# Homo sapiens ZNF317, Zinc finger protein 317

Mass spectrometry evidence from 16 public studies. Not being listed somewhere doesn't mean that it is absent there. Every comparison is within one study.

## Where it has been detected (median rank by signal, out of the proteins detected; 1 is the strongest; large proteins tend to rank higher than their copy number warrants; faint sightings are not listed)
* HEK293 cells [no. 5600 of 11000 (1 study)]
* induced pluripotent stem cells [no. 4300 of 6200 (1 study)]
* D283 Med cells [no. 5600 of 9600 (1 study)]
* SK-MEL-28 cells [no. 6700 of 11000 (1 study)]
* HCT116 cells [no. 6700 of 11000 (1 study)]
* Huh7 cells [no. 6900 of 11000 (1 study)]

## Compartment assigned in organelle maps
* nucleus [NCI-H727 cells, HEK293 cells]
* high-density nucleosol, including ribosome [HCC827 cells, U251 cells]

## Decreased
* primary B cells isolated from human peripheral blood and cultured | EBV infection (4 days) vs uninfected | 2× (n=3)
* primary B cells isolated from human peripheral blood and cultured | EBV infection (7 days) vs uninfected | 1.7× (n=3)
* primary B cells isolated from human peripheral blood and cultured | EBV infection (14 days) vs uninfected | 1.9× (n=3)
* human HT29 colorectal cancer cells | PHD2 and GSTP1 double knockout vs control | quantified only in Control (n=3)
* induced hepatocytes differentiated from human iPSCs in culture vs human induced pluripotent stem cells | induced hepatocytes vs iPSCs, both control | quantified only in iPSC control (n=5)
* human KOLF2.1J iPSCs differentiated into neurons in culture | day 10 of neuronal differentiation vs undifferentiated iPSCs | 1.6× (n=5)
* human LNCaP cells | compound T (48 h) vs DMSO | 2× (n=3)
* human PaTu-8902 pancreatic cancer cells | 500 nM brequinar (7 days) vs DMSO | 1.4× (n=3)
* human PaTu-8902 pancreatic cancer cells | 5 uM brequinar (7 days) vs DMSO | 1.8× (n=3)
* human SW1222 colorectal cancer cells | acidic pH 6.4 vs pH 7.4, both in hypoxia | 1.9× (n=3)
* human naive pluripotent stem cells differentiated in 2D culture toward trophectoderm | 2% DMSO vs N2B27 medium without DMSO | 1.8×

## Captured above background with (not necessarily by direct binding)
* streptavidin pull-downs of biotinylated proteins from human HEK293T cells expressing miniTurbo fusions | MAFG miniTurbo pull-down (DMSO) vs NLS-miniTurbo control | quantified only in MAFG DMSO (n=2)
* His6-tagged bait pull-downs on m-IMAC columns from human MCF-7 cell lysate | His6-Max pull-down vs His6-GFP control pull-down | 6.5× (n=3, technical repeats)

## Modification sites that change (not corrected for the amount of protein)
* S5 phosphorylation (Q96PQ6): human BT-474 cells | 10% serum (10 min) vs untreated | 1.5× lower (n=4)